# TAP1 Suberization-associated anionic peroxidase 1 in Solanum lycopersicum

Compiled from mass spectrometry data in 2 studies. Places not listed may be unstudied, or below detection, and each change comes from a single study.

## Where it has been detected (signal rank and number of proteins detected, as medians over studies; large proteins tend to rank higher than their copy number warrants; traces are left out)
- xylem sap (Solanum lycopersicum with Fusarium oxysporum)  rank 25 of 360 (1 study)
- xylem sap  rank 26 of 340 (1 study)

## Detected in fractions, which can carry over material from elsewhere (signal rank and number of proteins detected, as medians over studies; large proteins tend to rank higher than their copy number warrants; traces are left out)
- phloem exudate  rank 40 of 1900 (1 study)

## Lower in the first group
- Fo47 plus Fusarium oxysporum f.sp. lycopersici co-inoculation vs mock — xylem sap of susceptible C32 tomato plants — 2.8× (n=4)
- Fusarium oxysporum f.sp. lycopersici vs mock — xylem sap of susceptible C32 tomato plants — 2.5× (n=4)